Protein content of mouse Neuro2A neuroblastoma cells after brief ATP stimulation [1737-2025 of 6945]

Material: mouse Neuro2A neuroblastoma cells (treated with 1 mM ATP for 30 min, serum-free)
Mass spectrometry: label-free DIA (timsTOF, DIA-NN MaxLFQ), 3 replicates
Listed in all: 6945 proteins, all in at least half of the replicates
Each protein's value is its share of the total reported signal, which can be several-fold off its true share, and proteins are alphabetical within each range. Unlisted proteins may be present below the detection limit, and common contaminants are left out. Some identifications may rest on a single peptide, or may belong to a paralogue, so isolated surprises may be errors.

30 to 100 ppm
Abl interactor 1 (Abi1) [Q8CBW3]; 3-ketoacyl-CoA thiolase, mitochondrial (Acaa2) [Q8BWT1]; Complex I assembly factor ACAD9, mitochondrial (Acad9) [Q8JZN5]; Medium-chain specific acyl-CoA dehydrogenase, mitochondrial (Acadm) [P45952]; ADP-ribosylhydrolase ARH1 (Adprh) [P54923]; Afadin (Afdn) [Q9QZQ1]; Acylglycerol kinase, mitochondrial (Agk) [Q9ESW4]; Apoptosis-inducing factor 1, mitochondrial (Aifm1) [Q9Z0X1]; GTP:AMP phosphotransferase AK3, mitochondrial (Ak3) [Q9WTP7]; Adenylate kinase 4, mitochondrial (Ak4) [Q9WUR9]; Aldo-keto reductase family 1 member C13 (Akr1c13) [Q8VC28]; 1,5-anhydro-D-fructose reductase (Akr1e2) [Q9DCT1]; Proline-rich AKT1 substrate 1 (Akt1s1) [Q9D1F4]; Dolichyl-phosphate beta-glucosyltransferase (Alg5) [Q9DB25]; Dolichyl pyrophosphate Glc1Man9GlcNAc2 alpha-1,3-glucosyltransferase (Alg8) [Q6P8H8]; E3 ubiquitin-protein ligase AMFR (Amfr) [Q9R049]; Rabankyrin-5 (Ankfy1) [Q810B6]; Annexin A7 (Anxa7) [Q07076]; AP-1 complex subunit sigma-1A (Ap1s1) [P61967]; AP-3 complex subunit beta-1 (Ap3b1) [Q9Z1T1]; Rho GTPase-activating protein 1 (Arhgap1) [Q5FWK3].
Endoplasmic reticulum transmembrane helix translocase (Atp13a1) [Q9EPE9]; V-type proton ATPase subunit D (Atp6v1d) [P57746]; Beta-2-microglobulin (B2m) [P01887]; BRISC and BRCA1-A complex member 2 (Babam2) [Q8K3W0]; Mitochondrial chaperone BCS1 (Bcs1l) [Q9CZP5]; Golgi-resident adenosine 3',5'-bisphosphate 3'-phosphatase (Bpnt2) [Q80V26]; Transcription factor BTF3 homolog 4 (Btf3l4) [Q9CQH7]; Calcium-regulated heat stable protein 1 (Carhsp1) [Q9CR86]; Coiled-coil domain-containing protein 137 (Ccdc137) [Q8R0K4]; CD151 antigen (Cd151) [O35566]; CD2-associated protein (Cd2ap) [Q9JLQ0]; Cerebellar degeneration-related protein 2-like (Cdr2l) [A2A6T1]; Centrosomal protein of 170 kDa (Cep170) [Q6A065]; Ceramide synthase 2 (Cers2) [Q924Z4]; CGG triplet repeat-binding protein 1 (Cggbp1) [Q8BHG9]; Charged multivesicular body protein 3 (Chmp3) [Q9CQ10]; Clathrin interactor 1 (Clint1) [Q99KN9]; Putative lipid scramblase CLPTM1 (Clptm1) [Q8VBZ3]; Protein cornichon homolog 4 (Cnih4) [Q9CX13]; CCR4-NOT transcription complex subunit 3 (Cnot3) [Q8K0V4]; Bifunctional coenzyme A synthase (Coasy) [Q9DBL7].
Collagen alpha-2(IV) chain (Col4a2) [P08122]; Coatomer subunit zeta-1 (Copz1) [P61924]; Coactosin-like protein (Cotl1) [Q9CQI6]; Cytochrome c oxidase copper chaperone (Cox17) [P56394]; Cytochrome c oxidase subunit 5B, mitochondrial (Cox5b) [P19536]; Cox7a2l; Oxygen-dependent coproporphyrinogen-III oxidase, mitochondrial (Cpox) [P36552]; Cleavage and polyadenylation specificity factor subunit 1 (Cpsf1) [Q9EPU4]; Cleavage and polyadenylation specificity factor subunit 2 (Cpsf2) [O35218]; Cysteine-rich protein 2 (Crip2) [Q9DCT8]; Tyrosine-protein kinase CSK (Csk) [P41241]; CTD small phosphatase-like protein 2 (Ctdspl2) [Q8BG15]; Deoxycytidine kinase (Dck) [P43346]; Deoxycytidylate deaminase (Dctd) [Q8K2D6]; N(G),N(G)-dimethylarginine dimethylaminohydrolase 1 (Ddah1) [Q9CWS0]; Dehydrogenase/reductase SDR family member 4 (Dhrs4) [Q99LB2]; ATP-dependent RNA helicase DHX30 (Dhx30) [Q99PU8]; Exosome complex exonuclease RRP44 (Dis3) [Q9CSH3]; DnaJ homolog subfamily B member 12 (Dnajb12) [Q9QYI4]; DnaJ homolog subfamily C member 11 (Dnajc11) [Q5U458]; DnaJ homolog subfamily C member 3 (Dnajc3) [Q91YW3].
DnaJ homolog subfamily C member 9 (Dnajc9) [Q91WN1]; Dynamin-3 (Dnm3) [Q8BZ98]; 5-hydroxymethyl-dUMP N-hydrolase (Dnph1) [Q80VJ3]; Protein Dr1 (Dr1) [Q91WV0]; Dual specificity protein phosphatase 3 (Dusp3) [Q9D7X3]; Cytoplasmic dynein 1 intermediate chain 2 (Dync1i2) [O88487]; Cytoplasmic dynein 1 light intermediate chain 2 (Dync1li2) [Q6PDL0]; Zinc phosphodiesterase ELAC protein 2 (Elac2) [Q80Y81]; ELAV-like protein 3 (Elavl3) [Q60900]; ER membrane protein complex subunit 4 (Emc4) [Q9CZX9]; Echinoderm microtubule-associated protein-like 4 (Eml4) [Q3UMY5]; Protein enabled homolog (Enah) [Q03173]; E1A-binding protein p400 (Ep400) [Q8CHI8]; Band 4.1-like protein 1 (Epb41l1) [Q9Z2H5]; Epidermal growth factor receptor substrate 15-like 1 (Eps15l1) [Q60902]; S-formylglutathione hydrolase (Esd) [Q9R0P3]; Electron transfer flavoprotein-ubiquinone oxidoreductase, mitochondrial (Etfdh) [Q921G7]; Exosome complex component MTR3 (Exosc6) [Q8BTW3]; Exosome complex exonuclease RRP42 (Exosc7) [Q9D0M0]; Acyl-CoA 6-desaturase (Fads2) [Q9Z0R9]; Constitutive coactivator of PPAR-gamma-like protein 1 (FAM120A) [Q6A0A9].
Peptidyl-prolyl cis-trans isomerase FKBP5 (Fkbp5) [Q64378]; UAP56-interacting factor (Fyttd1) [Q91Z49]; Polypeptide N-acetylgalactosaminyltransferase 2 (Galnt2) [Q6PB93]; N-acetylgalactosaminyltransferase 7 (Galnt7) [Q80VA0]; ADP-ribosylation factor-binding protein GGA1 (Gga1) [Q8R0H9]; GRB10-interacting GYF protein 2 (Gigyf2) [Q6Y7W8]; Golgi-associated plant pathogenesis-related protein 1 (Glipr2) [Q9CYL5]; Glyoxalase domain-containing protein 4 (Glod4) [Q9CPV4]; Cytokine-like nuclear factor N-PAC (Glyr1) [Q922P9]; GPI-anchor transamidase component GPAA1 (Gpaa1) [Q9WTK3]; General transcription factor IIF subunit 2 (Gtf2f2) [Q8R0A0]; Histone H1.2 (H1-2) [P15864]; Probable helicase with zinc finger domain (Helz) [Q6DFV5]; Heme oxygenase 1 (Hmox1) [P14901]; Heterogeneous nuclear ribonucleoprotein H2 (Hnrnph2) [P70333]; Protein Hook homolog 3 (Hook3) [Q8BUK6]; Peroxisomal multifunctional enzyme type 2 (Hsd17b4) [P51660]; Huntingtin (Htt) [P42859]; Protein Red (Ik) [Q9Z1M8]; U3 small nucleolar ribonucleoprotein protein IMP4 (Imp4) [Q8VHZ7]; Insulin receptor-related protein (Insrr) [Q9WTL4].
Importin-8 (Ipo8) [Q7TMY7]; Interferon regulatory factor 2-binding protein 2 (Irf2bp2) [E9Q1P8]; Bifunctional arginine demethylase and lysyl-hydroxylase JMJD6 (Jmjd6) [Q9ERI5]; Dolichyl-diphosphooligosaccharide--protein glycosyltransferase subunit KCP2 (Krtcap2) [Q5RL79]; La-related protein 7 (Larp7) [Q05CL8]; Ribosomal biogenesis protein LAS1L (Las1l) [A2BE28]; DNA ligase 3 (Lig3) [P97386]; LIM domain and actin-binding protein 1 (Lima1) [Q9ERG0]; VIP36-like protein (Lman2l) [P59481]; Endoplasmic reticulum junction formation protein lunapark (Lnpk) [Q7TQ95]; Lysophosphatidylcholine acyltransferase 1 (Lpcat1) [Q3TFD2]; Alpha-2-macroglobulin receptor-associated protein (Lrpap1) [P55302]; Protein LSM14 homolog A (Lsm14a) [Q8K2F8]; Luc7-like protein 3 (Luc7l3) [Q5SUF2]; Dual specificity mitogen-activated protein kinase kinase 1 (Map2k1) [P31938]; Mitogen-activated protein kinase kinase kinase kinase 4 (Map4k4) [P97820]; Microtubule-associated protein 6 (Map6) [Q7TSJ2]; Mitogen-activated protein kinase 8 (Mapk8) [Q91Y86]; Methyl-CpG-binding domain protein 3 (Mbd3) [Q9Z2D8]; Calcium uniporter protein, mitochondrial (Mcu) [Q3UMR5]; Melanoma inhibitory activity protein 2 (Mia2) [Q91ZV0].
Multiple inositol polyphosphate phosphatase 1 (Minpp1) [Q9Z2L6]; Mis18-binding protein 1 (Mis18bp1) [Q80WQ8]; Mortality factor 4-like protein 2 (Morf4l2) [Q9R0Q4]; Large ribosomal subunit protein uL10m (Mrpl10) [Q3TBW2]; Large ribosomal subunit protein uL16m (Mrpl16) [Q99N93]; Large ribosomal subunit protein bL17m (Mrpl17) [Q9D8P4]; Large ribosomal subunit protein bL19m (Mrpl19) [Q9D338]; Large ribosomal subunit protein bL20m (Mrpl20) [Q9CQL4]; Large ribosomal subunit protein uL22m (Mrpl22) [Q8BU88]; Large ribosomal subunit protein uL24m (Mrpl24) [Q9CQ06]; Large ribosomal subunit protein bL27m (Mrpl27) [Q99N92]; Large ribosomal subunit protein uL3m (Mrpl3) [Q99N95]; Large ribosomal subunit protein mL53 (Mrpl53) [Q9D1H8]; Large ribosomal subunit protein mL55 (Mrpl55) [Q9CZ83]; Small ribosomal subunit protein bS21m (Mrps21) [P58059]; Small ribosomal subunit protein mS25 (Mrps25) [Q9D125]; Small ribosomal subunit protein bS1m (Mrps28) [Q9CY16]; Small ribosomal subunit protein uS9m (Mrps9) [Q9D7N3]; DNA mismatch repair protein Msh6 (Msh6) [P54276]; Moesin (Msn) [P26041]; Serine/threonine-protein kinase mTOR (Mtor) [Q9JLN9].
Multivesicular body subunit 12A (Mvb12a) [Q78HU3]; Unconventional myosin-Va (Myo5a) [Q99104]; Unconventional myosin-IXb (Myo9b) [Q9QY06]; Nicotinamide phosphoribosyltransferase (Nampt) [Q99KQ4]; Condensin complex subunit 2 (Ncaph) [Q8C156]; NADH dehydrogenase [ubiquinone] 1 alpha subcomplex subunit 8 (Ndufa8) [Q9DCJ5]; NADH dehydrogenase [ubiquinone] 1 alpha subcomplex assembly factor 3 (Ndufaf3) [Q9JKL4]; NADH dehydrogenase [ubiquinone] 1 beta subcomplex subunit 3 (Ndufb3) [Q9CQZ6]; NADH dehydrogenase [ubiquinone] 1 beta subcomplex subunit 5, mitochondrial (Ndufb5) [Q9CQH3]; NADH dehydrogenase [ubiquinone] iron-sulfur protein 4, mitochondrial (Ndufs4) [Q9CXZ1]; NADH dehydrogenase [ubiquinone] flavoprotein 1, mitochondrial (Ndufv1) [Q91YT0]; E3 ubiquitin-protein ligase NEDD4 (Nedd4) [P46935]; Ribosome quality control complex subunit NEMF (Nemf) [Q8CCP0]; NHL repeat-containing protein 2 (Nhlrc2) [Q8BZW8]; NIF3-like protein 1 (Nif3l1) [Q9EQ80]; Protein NipSnap homolog 3B (Nipsnap3b) [Q9CQE1]; Nischarin (Nisch) [Q80TM9]; Nitric oxide-associated protein 1 (Noa1) [Q9JJG9]; Nucleolar complex protein 3 homolog (Noc3l) [Q8VI84]; Nucleolar protein 6 (Nol6) [Q8R5K4]; Polynucleotide 5'-hydroxyl-kinase NOL9 (Nol9) [Q3TZX8].
Nucleolar protein 14 (Nop14) [Q8R3N1]; Nucleolar protein 9 (Nop9) [Q8BMC4]; Nuclear protein localization protein 4 homolog (Nploc4) [P60670]; 5'(3')-deoxyribonucleotidase, cytosolic type (Nt5c) [Q9JM14]; Nucleobindin-1 (Nucb1) [Q02819]; Nuclear pore membrane glycoprotein 210 (Nup210) [Q9QY81]; Nucleoporin p58/p45 (Nup58) [Q8R332]; Nuclear pore complex protein Nup88 (Nup88) [Q8CEC0]; Osteoclast-stimulating factor 1 (Ostf1) [Q62422]; Mitochondrial import inner membrane translocase subunit TIM16 (Pam16) [Q9CQV1]; PCI domain-containing protein 2 (Pcid2) [Q8BFV2]; Procollagen C-endopeptidase enhancer 1 (Pcolce) [Q61398]; PDZ and LIM domain protein 7 (Pdlim7) [Q3TJD7]; Protein pelota homolog (Pelo) [Q80X73]; Phosphopentomutase (Pgm2) [Q7TSV4]; Phosphorylated adapter RNA export protein (Phax) [Q9JJT9]; GPI-anchor transamidase component PIGU (Pigu) [Q8K358]; Peptidyl-prolyl cis-trans isomerase NIMA-interacting 4 (Pin4) [Q9CWW6]; Pirin (Pir) [Q9D711]; 1-phosphatidylinositol 4,5-bisphosphate phosphodiesterase eta-1 (Plch1) [Q4KWH5]; RNA-binding protein PNO1 (Pno1) [Q9CPS7].
Pogo transposable element with ZNF domain (Pogz) [Q8BZH4]; DNA polymerase delta catalytic subunit (Pold1) [P52431]; DNA-directed RNA polymerase I subunit RPA1 (Polr1a) [O35134]; DNA-directed RNA polymerases I, II, and III subunit RPABC3 (Polr2h) [Q923G2]; DNA-directed RNA polymerase, mitochondrial (Polrmt) [Q8BKF1]; Nuclear envelope pore membrane protein POM 121 (Pom121) [Q8K3Z9]; Suppressor of SWI4 1 homolog (Ppan) [Q91YU8]; Serine/threonine-protein phosphatase with EF-hands 2 (Ppef2) [O35385]; Peptidyl-prolyl cis-trans isomerase F, mitochondrial (Ppif) [Q99KR7]; Serine/threonine-protein phosphatase 2A 55 kDa regulatory subunit B alpha isoform (Ppp2r2a) [Q6P1F6]; Guanine nucleotide-exchange factor SEC12 (Preb) [Q9WUQ2]; U4/U6 small nuclear ribonucleoprotein Prp3 (Prpf3) [Q922U1]; U4/U6 small nuclear ribonucleoprotein Prp4 (Prpf4) [Q9DAW6]; 26S proteasome non-ATPase regulatory subunit 9 (Psmd9) [Q9CR00]; Proteasome activator complex subunit 4 (Psme4) [Q5SSW2]; Prostaglandin reductase 2 (Ptgr2) [Q8VDQ1]; Peroxisomal membrane protein 4 (Pxmp4) [Q9JJW0]; Glycogen phosphorylase, liver form (Pygl) [Q9ET01]; Queuine tRNA-ribosyltransferase catalytic subunit 1 (Qtrt1) [Q9JMA2]; Ras-related protein Rab-35 (Rab35) [Q6PHN9]; Ras-related protein Rab-5B (Rab5b) [P61021].
Ras-related protein Rab-8A (Rab8a) [P55258]; Recombining binding protein suppressor of hairless (Rbpj) [P31266]; RNA 3'-terminal phosphate cyclase-like protein (Rcl1) [Q9JJT0]; Reticulocalbin-2 (Rcn2) [Q8BP92]; Receptor expression-enhancing protein 5 (Reep5) [Q60870]; Homeobox protein Rhox5 (Rhox5) [P52651]; Regulator of microtubule dynamics protein 3 (Rmdn3) [Q3UJU9]; RNA polymerase II-associated protein 3 (Rpap3) [Q9D706]; Ribosome production factor 1 (Rpf1) [Q7TND5]; Ribosomal RNA processing protein 1 homolog B (Rrp1b) [Q91YK2]; Store-operated calcium entry-associated regulatory factor (Saraf) [Q8R3Q0]; Secretory carrier-associated membrane protein 1 (Scamp1) [Q8K021]; Protein SDA1 homolog (Sdad1) [Q80UZ2]; Stromal cell-derived factor 2 (Sdf2) [Q9DCT5]; Protein SEC13 homolog (Sec13) [Q9D1M0]; SEC23-interacting protein (Sec23ip) [Q6NZC7]; SH3 domain-binding glutamic acid-rich-like protein 3 (Sh3bgrl3) [Q91VW3]; Mitochondrial glutamate carrier 1 (Slc25a22) [Q9D6M3]; Mitochondrial adenyl nucleotide antiporter SLC25A24 (Slc25a24) [Q8BMD8]; Sodium-coupled neutral amino acid symporter 2 (Slc38a2) [Q8CFE6]; Zinc transporter SLC39A7 (Slc39a7) [Q31125].
Sodium/hydrogen exchanger 1 (Slc9a1) [Q61165]; SAFB-like transcription modulator (Sltm) [Q8CH25]; Acid sphingomyelinase-like phosphodiesterase 3b (Smpdl3b) [P58242]; Protein-lysine N-trimethyltransferase SMYD5 (Smyd5) [Q3TYX3]; U2 small nuclear ribonucleoprotein B'' (Snrpb2) [Q9CQI7]; Small nuclear ribonucleoprotein F (Snrpf) [P62307]; Sortilin (Sort1) [Q6PHU5]; Signal recognition particle subunit SRP54 (Srp54) [P14576]; Signal recognition particle 9 kDa protein (Srp9) [P49962]; Double-stranded RNA-binding protein Staufen homolog 1 (Stau1) [Q9Z108]; Metalloreductase STEAP3 (Steap3) [Q8CI59]; Spermatid perinuclear RNA-binding protein (Strbp) [Q91WM1]; Striatin-4 (Strn4) [P58404]; Dolichyl-diphosphooligosaccharide--protein glycosyltransferase subunit STT3B (Stt3b) [Q3TDQ1]; SUN domain-containing ossification factor (Suco) [Q8C341]; Transcription elongation factor SPT5 (Supt5h) [O55201]; Transcription elongation factor SPT6 (Supt6h) [Q62383]; Surfeit locus protein 1 (Surf1) [P09925]; Synaptic vesicle glycoprotein 2C (Sv2c) [Q69ZS6]; Symplekin (Sympk) [Q80X82]; Synaptophysin (Syp) [Q62277].
Synaptotagmin-1 (Syt1) [P46096]; TBC1 domain family member 15 (Tbc1d15) [Q9CXF4]; FAST kinase domain-containing protein 4 (Tbrg4) [Q91YM4]; Transcription factor 12 (Tcf12) [Q61286]; Tudor domain-containing protein 3 (Tdrd3) [Q91W18]; Mitochondrial import inner membrane translocase subunit Tim17-B (Timm17b) [Q9Z0V7]; Transmembrane 9 superfamily member 2 (Tm9sf2) [P58021]; Translation machinery-associated protein 7 (Tma7) [Q8K003]; Transmembrane channel-like protein 5 (Tmc5) [Q32NZ6]; Calcium load-activated calcium channel (Tmco1) [Q921L3]; Transmembrane emp24 domain-containing protein 5 (Tmed5) [Q9CXE7]; Transmembrane protein 160 (Tmem160) [Q9D938]; Tropomodulin-3 (Tmod3) [Q9JHJ0]; Toll-interacting protein (Tollip) [Q9QZ06]; Telomerase RNA component interacting RNase (Trir) [Q9D735]; tRNA (guanine(26)-N(2))-dimethyltransferase (Trmt1) [Q3TX08]; tRNA methyltransferase 10 homolog C (Trmt10c) [Q3UFY8]; tRNA (adenine(58)-N(1))-methyltransferase catalytic subunit TRMT61A (Trmt61a) [Q80XC2]; Tetratricopeptide repeat protein 1 (Ttc1) [Q91Z38]; Ubiquitin-like modifier-activating enzyme 6 (Uba6) [Q8C7R4]; Ubiquitin-conjugating enzyme E2 S (Ube2s) [Q921J4].
Ubiquitin-conjugating enzyme E2 variant 1 (Ube2v1) [Q9CZY3]; UBX domain-containing protein 7 (Ubxn7) [Q6P5G6]; Ubiquitin carboxyl-terminal hydrolase 7 (Usp7) [Q6A4J8]; Small subunit processome component 20 homolog (Utp20) [Q5XG71]; Vacuolar protein sorting-associated protein 4B (Vps4b) [P46467]; Vacuolar protein sorting-associated protein VTA1 homolog (Vta1) [Q9CR26]; WASH complex subunit 5 (Washc5) [Q8C2E7]; WD repeat-containing protein 18 (Wdr18) [Q4VBE8]; WD repeat-containing protein 82 (Wdr82) [Q8BFQ4]; Pre-mRNA-splicing regulator WTAP (Wtap) [Q9ER69]; Synaptobrevin homolog YKT6 (Ykt6) [Q9CQW1]; Protein archease (Zbtb8os) [Q505B7]; Zinc finger protein 219 (Znf219) [Q6IQX8]; Zinc finger protein 593 (Znf593) [Q9DB42]; Cytoplasmic 60S subunit biogenesis factor ZNF622 (Znf622) [Q91VY9]; Zyxin (Zyx) [Q62523].